**Acyl-CoA dehydrogenase family member 11 (Acad11), Mesocricetus auratus**

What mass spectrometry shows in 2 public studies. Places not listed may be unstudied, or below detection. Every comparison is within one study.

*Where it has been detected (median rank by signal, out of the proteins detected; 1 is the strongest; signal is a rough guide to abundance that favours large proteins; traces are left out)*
- BHK-21 cells — #1300 of 7000 (1 study)
- inferior colliculus — #3300 of 5000 (1 study)

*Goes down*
- hamster BHK-21 fibroblast cells; 4 °C cold exposure vs 37 °C: 1.6-fold (n=4)